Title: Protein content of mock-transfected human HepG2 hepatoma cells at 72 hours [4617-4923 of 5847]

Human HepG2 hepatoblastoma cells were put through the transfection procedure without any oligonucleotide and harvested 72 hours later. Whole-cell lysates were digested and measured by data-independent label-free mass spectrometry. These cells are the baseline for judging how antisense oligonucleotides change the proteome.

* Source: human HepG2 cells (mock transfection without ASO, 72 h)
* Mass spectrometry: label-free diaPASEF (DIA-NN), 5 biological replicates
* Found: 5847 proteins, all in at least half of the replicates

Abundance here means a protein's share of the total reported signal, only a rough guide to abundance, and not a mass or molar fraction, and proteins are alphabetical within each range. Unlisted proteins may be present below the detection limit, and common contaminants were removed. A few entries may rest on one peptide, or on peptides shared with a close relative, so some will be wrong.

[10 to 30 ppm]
* A8MVJ9, Putative histone PARylation factor 1-like
* ABHD11, sn-1-specific diacylglycerol lipase ABHD11
* ABHD6, Monoacylglycerol lipase ABHD6
* ACAD10, Acyl-CoA dehydrogenase family member 10
* ACAD11, Acyl-CoA dehydrogenase family member 11
* ACBD5, Acyl-CoA-binding domain-containing protein 5
* ACTR5, Actin-related protein 5
* ACTR8, Actin-related protein 8
* ADAT3, Probable inactive tRNA-specific adenosine deaminase-like protein 3
* AGPAT3, 1-acyl-sn-glycerol-3-phosphate acyltransferase gamma
* AIF1L, Allograft inflammatory factor 1-like
* AKAP10, A-kinase anchor protein 10, mitochondrial
* AKAP13, A-kinase anchor protein 13
* AMT, Aminomethyltransferase, mitochondrial
* ANAPC5, Anaphase-promoting complex subunit 5
* ANO10, Anoctamin-10
* APOBEC3C, DNA dC->dU-editing enzyme APOBEC-3C
* APPL2, DCC-interacting protein 13-beta
* ARB2A, Cotranscriptional regulator ARB2A
* ARFRP1, ADP-ribosylation factor-related protein 1
* ARHGEF11, Rho guanine nucleotide exchange factor 11
* ARHGEF18, Rho guanine nucleotide exchange factor 18
* ARHGEF2, Rho guanine nucleotide exchange factor 2
* ARHGEF6, Rho guanine nucleotide exchange factor 6
* ARID1B, AT-rich interactive domain-containing protein 1B
* ASMTL, Probable bifunctional dTTP/UTP pyrophosphatase/methyltransferase protein
* B3GLCT, Beta-1,3-glucosyltransferase
* BABAM1, BRISC and BRCA1-A complex member 1
* BAG1, BAG family molecular chaperone regulator 1
* BECN1, Beclin-1
* BEND3, BEN domain-containing protein 3
* BLTP3A, Bridge-like lipid transfer protein family member 3A
* BRCC3, Lys-63-specific deubiquitinase BRCC36
* BRI3BP, BRI3-binding protein
* C2orf69, Mitochondrial protein C2orf69
* C8orf33, UPF0488 protein C8orf33
* CALCOCO2, Calcium-binding and coiled-coil domain-containing protein 2
* CAMKK2, Calcium/calmodulin-dependent protein kinase kinase 2
* CAPN2, Calpain-2 catalytic subunit
* CBX4, E3 SUMO-protein ligase CBX4
* CBX8, Chromobox protein homolog 8
* CCDC59, Thyroid transcription factor 1-associated protein 26
* CCNL2, Cyclin-L2
* CCNY, Cyclin-Y
* CDAN1, Codanin-1
* CDCA8, Borealin
* CDK16, Cyclin-dependent kinase 16
* CDK19, Cyclin-dependent kinase 19
* CDK7, Cyclin-dependent kinase 7
* CDS1, Phosphatidate cytidylyltransferase 1
* CDS2, Phosphatidate cytidylyltransferase 2
* CEP131, Centrosomal protein of 131 kDa
* CFAP298, Cilia- and flagella-associated protein 298
* CHM, Rab proteins geranylgeranyltransferase component A 1
* CHPF, Chondroitin sulfate synthase 2
* CLDN6, Claudin-6
* CLIP2, CAP-Gly domain-containing linker protein 2
* CLK3, Dual specificity protein kinase CLK3
* CLPTM1L, Lipid scramblase CLPTM1L
* COQ8B, Atypical kinase COQ8B, mitochondrial
* CRTC2, CREB-regulated transcription coactivator 2
* CRYZL1, Quinone oxidoreductase-like protein 1
* CXXC1, CXXC-type zinc finger protein 1
* CYHR1, Cysteine and histidine-rich protein 1
* DCAF16, DDB1- and CUL4-associated factor 16
* DCTN5, Dynactin subunit 5
* DENND4C, DENN domain-containing protein 4C
* DFFB, DNA fragmentation factor subunit beta
* DHX40, Probable ATP-dependent RNA helicase DHX40
* DMAC1, Distal membrane-arm assembly complex protein 1
* DNAH5, Dynein axonemal heavy chain 5
* DNAJC17, DnaJ homolog subfamily C member 17
* DPEP1, Dipeptidase 1
* DPH1, 2-(3-amino-3-carboxypropyl)histidine synthase subunit 1
* DPY19L1, Protein C-mannosyl-transferase DPY19L1
* DTNBP1, Dysbindin
* DVL1, Segment polarity protein dishevelled homolog DVL-1
* ECE1, Endothelin-converting enzyme 1
* EDEM2, ER degradation-enhancing alpha-mannosidase-like protein 2
* EEPD1, Endonuclease/exonuclease/phosphatase family domain-containing protein 1
* ELF1, ETS-related transcription factor Elf-1
* ELOVL1, Very long chain fatty acid elongase 1
* EPB41L5, Band 4.1-like protein 5
* ERCC4, DNA repair endonuclease XPF
* ERCC6L, DNA excision repair protein ERCC-6-like
* ERGIC2, Endoplasmic reticulum-Golgi intermediate compartment protein 2
* EXOC1, Exocyst complex component 1
* F8A1, 40-kDa huntingtin-associated protein
* FAM210B, Protein FAM210B, mitochondrial
* FANCD2, Fanconi anemia group D2 protein
* FBXL12, F-box/LRR-repeat protein 12
* FKBP15, FK506-binding protein 15
* FKBP7, Peptidyl-prolyl cis-trans isomerase FKBP7
* FXR2, RNA-binding protein FXR2
* GALK2, N-acetylgalactosamine kinase
* GALNT3, Polypeptide N-acetylgalactosaminyltransferase 3
* GALT, Galactose-1-phosphate uridylyltransferase
* GAS2, Growth arrest-specific protein 2
* GDE1, Glycerophosphodiester phosphodiesterase 1
* GINS4, DNA replication complex GINS protein SLD5
* GIPC1, PDZ domain-containing protein GIPC1
* GPC1, Glypican-1
* GPN1, GPN-loop GTPase 1
* GRB7, Growth factor receptor-bound protein 7
* GSK3A, Glycogen synthase kinase-3 alpha
* GSTM1, Glutathione S-transferase Mu 1
* HABP4, Intracellular hyaluronan-binding protein 4
* HEATR6, HEAT repeat-containing protein 6
* HECTD3, E3 ubiquitin-protein ligase HECTD3
* HIRIP3, HIRA-interacting protein 3
* HMGCR, 3-hydroxy-3-methylglutaryl-coenzyme A reductase
* HSPA12A, Heat shock 70 kDa protein 12A
* HTT, Huntingtin
* IFT88, Intraflagellar transport protein 88 homolog
* IGSF8, Immunoglobulin superfamily member 8
* INPPL1, Phosphatidylinositol 3,4,5-trisphosphate 5-phosphatase 2
* INTS4, Integrator complex subunit 4
* INTS7, Integrator complex subunit 7
* IQSEC1, IQ motif and SEC7 domain-containing protein 1
* ISG20, Interferon-stimulated gene 20 kDa protein
* ITFG1, T-cell immunomodulatory protein
* ITPK1, Inositol-tetrakisphosphate 1-kinase
* JAK1, Tyrosine-protein kinase JAK1
* KANK1, KN motif and ankyrin repeat domain-containing protein 1
* KAT5, Histone acetyltransferase KAT5
* KHNYN, Protein KHNYN
* KIF15, Kinesin-like protein KIF15
* KIF1A, Kinesin-like protein KIF1A
* KIF21A, Kinesin-like protein KIF21A
* KIF3B, Kinesin-like protein KIF3B
* L1CAM, Neural cell adhesion molecule L1
* LAMTOR5, Ragulator complex protein LAMTOR5
* LINC00869, Putative uncharacterized protein encoded by LINC00869
* LRRC8A, Volume-regulated anion channel subunit LRRC8A
* MBLAC2, Acyl-coenzyme A thioesterase MBLAC2
* MECP2, Methyl-CpG-binding protein 2
* MED1, Mediator of RNA polymerase II transcription subunit 1
* MED10, Mediator of RNA polymerase II transcription subunit 10
* MED14, Mediator of RNA polymerase II transcription subunit 14
* MED28, Mediator of RNA polymerase II transcription subunit 28
* METTL13, eEF1A lysine and N-terminal methyltransferase
* METTL26, Methyltransferase-like 26
* MGMT, Methylated-DNA--protein-cysteine methyltransferase
* MICAL1, [F-actin]-monooxygenase MICAL1
* MICOS13, MICOS complex subunit MIC13
* MIF4GD, MIF4G domain-containing protein
* MIOS, GATOR2 complex protein MIOS
* MLYCD, Malonyl-CoA decarboxylase, mitochondrial
* MMTAG2, Multiple myeloma tumor-associated protein 2
* MORC3, MORC family CW-type zinc finger protein 3
* MOSPD2, Motile sperm domain-containing protein 2
* MPHOSPH6, M-phase phosphoprotein 6
* MPHOSPH8, M-phase phosphoprotein 8
* MPLKIP, M-phase-specific PLK1-interacting protein
* MPP1, 55 kDa erythrocyte membrane protein
* MPRIP, Myosin phosphatase Rho-interacting protein
* MTHFR, Methylenetetrahydrofolate reductase (NADPH)
* MTIF3, Translation initiation factor IF-3, mitochondrial
* MTMR2, Phosphatidylinositol-3,5-bisphosphate 3-phosphatase MTMR2
* MTX3, Metaxin-3
* MYO5B, Unconventional myosin-Vb
* MYO5C, Unconventional myosin-Vc
* N4BP1, NEDD4-binding protein 1
* NAA35, N-alpha-acetyltransferase 35, NatC auxiliary subunit
* NAT1, Arylamine N-acetyltransferase 1
* NCDN, Neurochondrin
* NDUFC1, NADH dehydrogenase [ubiquinone] 1 subunit C1, mitochondrial
* NECAP1, Adaptin ear-binding coat-associated protein 1
* NEK3, Serine/threonine-protein kinase Nek3
* NHSL1, NHS-like protein 1
* NME6, Nucleoside diphosphate kinase 6
* NSMCE4A, Non-structural maintenance of chromosomes element 4 homolog A
* NSUN6, tRNA (cytosine(72)-C(5))-methyltransferase NSUN6
* NUCKS1, Nuclear ubiquitous casein and cyclin-dependent kinase substrate 1
* NUDT15, Nucleotide triphosphate diphosphatase NUDT15
* NUF2, Kinetochore protein Nuf2
* OBSL1, Obscurin-like protein 1
* OSBPL3, Oxysterol-binding protein-related protein 3
* OSGEPL1, tRNA N6-adenosine threonylcarbamoyltransferase, mitochondrial
* PACC1, Proton-activated chloride channel
* PAM16, Mitochondrial import inner membrane translocase subunit TIM16
* PARP4, Protein mono-ADP-ribosyltransferase PARP4
* PCGF6, Polycomb group RING finger protein 6
* PDE6D, Retinal rod rhodopsin-sensitive cGMP 3',5'-cyclic phosphodiesterase subunit delta
* PDK3, [Pyruvate dehydrogenase (acetyl-transferring)] kinase isozyme 3, mitochondrial
* PDSS2, All trans-polyprenyl-diphosphate synthase PDSS2
* PEX13, Peroxisomal membrane protein PEX13
* PEX19, Peroxisomal biogenesis factor 19
* PFKFB2, 6-phosphofructo-2-kinase/fructose-2,6-bisphosphatase 2
* PGPEP1, Pyroglutamyl-peptidase 1
* PHC3, Polyhomeotic-like protein 3
* PHF10, PHD finger protein 10
* PHF14, PHD finger protein 14
* PHKG1, Phosphorylase b kinase gamma catalytic chain, skeletal muscle/heart isoform
* PHKG2, Phosphorylase b kinase gamma catalytic chain, liver/testis isoform
* PI4K2A, Phosphatidylinositol 4-kinase type 2-alpha
* PIGG, GPI ethanolamine phosphate transferase 2, catalytic subunit
* PLCD1, 1-phosphatidylinositol 4,5-bisphosphate phosphodiesterase delta-1
* POLG, DNA polymerase subunit gamma-1
* POLR2D, DNA-directed RNA polymerase II subunit RPB4
* PPP2R2D, Serine/threonine-protein phosphatase 2A 55 kDa regulatory subunit B delta isoform
* PPP2R5A, Serine/threonine-protein phosphatase 2A 56 kDa regulatory subunit alpha isoform
* PRIM2, DNA primase large subunit
* PRKAR1B, cAMP-dependent protein kinase type I-beta regulatory subunit
* PTPN6, Tyrosine-protein phosphatase non-receptor type 6
* PTPRD, Receptor-type tyrosine-protein phosphatase delta
* PTPRF, Receptor-type tyrosine-protein phosphatase F
* PUS7L, Pseudouridylate synthase PUS7L
* PYCR3, Pyrroline-5-carboxylate reductase 3
* Q6ZSR9, Uncharacterized protein FLJ45252
* RAB11FIP1, Rab11 family-interacting protein 1
* RAB27A, Ras-related protein Rab-27A
* RAB9A, Ras-related protein Rab-9A
* RABEP1, Rab GTPase-binding effector protein 1
* RABGAP1L, Rab GTPase-activating protein 1-like, isoform 10
* RASA1, Ras GTPase-activating protein 1
* RBFOX2, RNA binding protein fox-1 homolog 2
* RBKS, Ribokinase
* RBM15B, Putative RNA-binding protein 15B
* RBM6, RNA-binding protein 6
* RFK, Riboflavin kinase
* RFX1, MHC class II regulatory factor RFX1
* RGN, Regucalcin
* RIGI, Antiviral innate immune response receptor RIG-I
* RPRD2, Regulation of nuclear pre-mRNA domain-containing protein 2
* RREB1, Ras-responsive element-binding protein 1
* RRM2, Ribonucleoside-diphosphate reductase subunit M2
* RSRC1, Serine/Arginine-related protein 53
* SAC3D1, SAC3 domain-containing protein 1
* SAP130, Histone deacetylase complex subunit SAP130
* SAP30, Histone deacetylase complex subunit SAP30
* SBF1, Myotubularin-related protein 5
* SCAF11, Protein SCAF11
* SCFD2, Sec1 family domain-containing protein 2
* SCML2, Sex comb on midleg-like protein 2
* SCOC, Short coiled-coil protein
* SDHAF2, Succinate dehydrogenase assembly factor 2, mitochondrial
* SDHAF4, Succinate dehydrogenase assembly factor 4, mitochondrial
* SH2D4A, SH2 domain-containing protein 4A
* SH3KBP1, SH3 domain-containing kinase-binding protein 1
* SHOC2, Leucine-rich repeat protein SHOC-2
* SLBP, Histone RNA hairpin-binding protein
* SLC12A9, Solute carrier family 12 member 9
* SLC20A1, Sodium-dependent phosphate transporter 1
* SLC35E1, Solute carrier family 35 member E1
* SLC44A1, Choline transporter-like protein 1
* SLC7A11, Cystine/glutamate transporter
* SLC7A6OS, Probable RNA polymerase II nuclear localization protein SLC7A6OS
* SLU7, Pre-mRNA-splicing factor SLU7
* SMG1, Serine/threonine-protein kinase SMG1
* SMPDL3A, Cyclic GMP-AMP phosphodiesterase SMPDL3A
* SNAP91, Clathrin coat assembly protein AP180
* SNX24, Sorting nexin-24
* SNX30, Sorting nexin-30
* SNX33, Sorting nexin-33
* SORBS2, Sorbin and SH3 domain-containing protein 2
* SOX9, Transcription factor SOX-9
* SRGAP2, SLIT-ROBO Rho GTPase-activating protein 2
* STBD1, Starch-binding domain-containing protein 1
* STK10, Serine/threonine-protein kinase 10
* STX3, Syntaxin-3
* STXBP4, Syntaxin-binding protein 4
* SUMO4, Small ubiquitin-related modifier 4
* TAF5, Transcription initiation factor TFIID subunit 5
* TANGO6, Transport and Golgi organization protein 6 homolog
* TAOK2, Serine/threonine-protein kinase TAO2
* TARBP2, RISC-loading complex subunit TARBP2
* TBC1D20, TBC1 domain family member 20
* TBC1D22A, TBC1 domain family member 22A
* TBCEL, Tubulin-specific chaperone cofactor E-like protein
* TELO2, Telomere length regulation protein TEL2 homolog
* TGFBR2, TGF-beta receptor type-2
* THNSL1, Threonine synthase-like 1
* TMED8, Protein TMED8
* TMEM14C, Transmembrane protein 14C
* TMEM201, Transmembrane protein 201
* TMEM63A, Mechanosensitive cation channel TMEM63A
* TRADD, Tumor necrosis factor receptor type 1-associated DEATH domain protein
* TRMT61A, tRNA (adenine(58)-N(1))-methyltransferase catalytic subunit TRMT61A
* TSR2, Pre-rRNA-processing protein TSR2 homolog
* TTC14, Tetratricopeptide repeat protein 14
* TTI2, TELO2-interacting protein 2
* TTL, Tubulin--tyrosine ligase
* TUBGCP2, Gamma-tubulin complex component 2
* UBAC1, Ubiquitin-associated domain-containing protein 1
* UBE2J1, Ubiquitin-conjugating enzyme E2 J1
* UBR3, E3 ubiquitin-protein ligase UBR3
* UCKL1, Uridine-cytidine kinase-like 1
* UHRF1, E3 ubiquitin-protein ligase UHRF1
* USP36, Ubiquitin carboxyl-terminal hydrolase 36
* VHL, von Hippel-Lindau disease tumor suppressor
* VNN2, Pantetheine hydrolase VNN2
* VPS13A, Intermembrane lipid transfer protein VPS13A
* VPS52, Vacuolar protein sorting-associated protein 52 homolog
* VPS54, Vacuolar protein sorting-associated protein 54
* WDR13, WD repeat-containing protein 13
* WDR41, WD repeat-containing protein 41
* WNK1, Serine/threonine-protein kinase WNK1
* XPO6, Exportin-6
* YIF1B, Protein YIF1B
* YPEL5, Protein yippee-like 5
* ZBTB9, Zinc finger and BTB domain-containing protein 9
* ZDHHC3, Palmitoyltransferase ZDHHC3
* ZFYVE16, Zinc finger FYVE domain-containing protein 16
* ZNF281, Zinc finger protein 281
* ZNG1B, Zinc-regulated GTPase metalloprotein activator 1B
* ZWILCH, Protein zwilch homolog